Proximity proteome of nuclear-import-deficient versus wild-type tristetraprolin (TTP) in human HEK293 cells

Tristetraprolin (TTP, ZFP36) is an anti-inflammatory RNA-binding protein that shuttles between nucleus and cytoplasm and drives decay of AU-rich inflammatory mRNAs. Contrary to the usual view that TTP selects its targets in the cytoplasm, this study reports that the cytoplasmic decay assembly is licensed in the nucleus by TTP binding to pre-mRNA, and that cytoplasmic mRNA is not a de novo TTP target. Wild-type TTP or a TTP variant with a mutated nuclear localisation signal, which keeps it out of the nucleus, was fused to the peroxidase APEX2 and expressed by doxycycline induction in HEK293 cells. APEX2 biotinylates nearby proteins, which were purified on streptavidin beads. The comparison asks which TTP neighbours depend on the protein being able to enter the nucleus.

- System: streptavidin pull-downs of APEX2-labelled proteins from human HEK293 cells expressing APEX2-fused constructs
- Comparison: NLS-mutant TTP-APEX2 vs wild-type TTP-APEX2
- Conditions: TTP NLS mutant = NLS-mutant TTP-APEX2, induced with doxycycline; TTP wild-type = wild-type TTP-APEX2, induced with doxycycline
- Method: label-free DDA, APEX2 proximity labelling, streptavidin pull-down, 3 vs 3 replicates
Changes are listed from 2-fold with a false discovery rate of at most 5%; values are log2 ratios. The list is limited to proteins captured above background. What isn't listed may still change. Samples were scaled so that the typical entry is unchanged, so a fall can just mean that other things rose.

Of 3046 proteins compared, 2 were higher and 50 lower in “TTP NLS mutant” than in “TTP wild-type”.

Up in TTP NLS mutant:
gene	protein_name	log2_fold_change	consistent_replicates
LTN1	E3 ubiquitin-protein ligase listerin	+1.4	3/3
NEK4	Serine/threonine-protein kinase Nek4	+1.1	2/2

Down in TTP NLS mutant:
gene	name	log2_fold_change	consistent_replicates
MSI1	RNA-binding protein Musashi homolog 1	-2.7	2/2
LSM14A	Protein LSM14 homolog A	-2.4	3/3
GIGYF1	GRB10-interacting GYF protein 1	-2.2	3/3
ISYNA1	Inositol-3-phosphate synthase 1	-2.2	3/3
MSI2	RNA-binding protein Musashi homolog 2	-2.1	3/3
PATL1	Protein PAT1 homolog 1	-2.1	3/3
DCP1B	mRNA-decapping enzyme 1B	-2.1	3/3
DCP2	m7GpppN-mRNA hydrolase	-2.1	3/3
IGF2BP2	Insulin-like growth factor 2 mRNA-binding protein 2	-2.0	2/2
EDC4	Enhancer of mRNA-decapping protein 4	-2.0	3/3
RBMS1	RNA-binding motif, single-stranded-interacting protein 1	-2.0	3/3
LSM14B	Protein LSM14 homolog B	-1.9	3/3
EIF4ENIF1	Eukaryotic translation initiation factor 4E transporter	-1.9	3/3
EDC3	Enhancer of mRNA-decapping protein 3	-1.9	3/3
DCP1A	mRNA-decapping enzyme 1A	-1.9	3/3
XRN1	5'-3' exoribonuclease 1	-1.8	3/3
FUBP3	Far upstream element-binding protein 3	-1.8	3/3
MCRIP2	MAPK regulated corepressor interacting protein 2	-1.7	2/2
TIA1	Cytotoxic granule associated RNA binding protein TIA1	-1.6	3/3
PUM1	Pumilio homolog 1	-1.6	3/3
MEX3A	RNA-binding protein MEX3A	-1.5	3/3
AGO2	Protein argonaute-2	-1.5	3/3
TIAL1	Nucleolysin TIAR	-1.5	3/3
NUFIP2	FMR1-interacting protein NUFIP2	-1.5	3/3
CNOT3	CCR4-NOT transcription complex subunit 3	-1.5	3/3
RC3H1	Roquin-1	-1.5	3/3
MARF1	Meiosis regulator and mRNA stability factor 1	-1.4	3/3
ASMTL	Probable bifunctional dTTP/UTP pyrophosphatase/methyltransferase protein	-1.4	2/2
DDX6	Probable ATP-dependent RNA helicase DDX6	-1.3	3/3
TNRC6A	Trinucleotide repeat-containing gene 6A protein	-1.3	3/3
CASC3	Protein CASC3	-1.2	3/3
CEP85	Centrosomal protein of 85 kDa	-1.2	3/3
YTHDF3	YTH domain-containing family protein 3	-1.2	3/3
CNOT7	CCR4-NOT transcription complex subunit 7	-1.2	3/3
TNRC6B	Trinucleotide repeat-containing gene 6B protein	-1.2	3/3
MPDZ	Multiple PDZ domain protein	-1.2	3/3
PABPC4	Polyadenylate-binding protein 4	-1.2	3/3
R3HDM1	R3H domain-containing protein 1	-1.2	3/3
FXR1	RNA-binding protein FXR1	-1.2	3/3
EIF4A2	Eukaryotic initiation factor 4A-II	-1.2	3/3
CNOT2	CCR4-NOT transcription complex subunit 2	-1.2	3/3
ATXN2	Ataxin-2	-1.2	3/3
CNOT1	CCR4-NOT transcription complex subunit 1	-1.2	3/3
CNOT10	CCR4-NOT transcription complex subunit 10	-1.1	3/3
CRYBG3	Very large A-kinase anchor protein	-1.1	3/3
SMG7	Nonsense-mediated mRNA decay factor SMG7	-1.1	3/3
UBAP2	Ubiquitin-associated protein 2	-1.1	3/3
IGF2BP1	Insulin-like growth factor 2 mRNA-binding protein 1	-1.1	3/3
SMAD5	Mothers against decapentaplegic homolog 5	-1.0	3/3
IGF2BP3	Insulin-like growth factor 2 mRNA-binding protein 3	-1.0	3/3

Proteins lower near the import-deficient TTP are mainly the decapping and P-body machinery (DCP1A, DCP1B, DCP2, EDC3, EDC4, XRN1, PATL1, DDX6, LSM14A/B) together with CCR4-NOT subunits CNOT2 and CNOT3 and RNA-binding proteins such as Musashi, IGF2BP2, TIA1, TIAL1 and Roquin-1. The mutant samples gave weaker overall signal, so part of the reduction could reflect less efficient labelling rather than only a loss of specific assembly.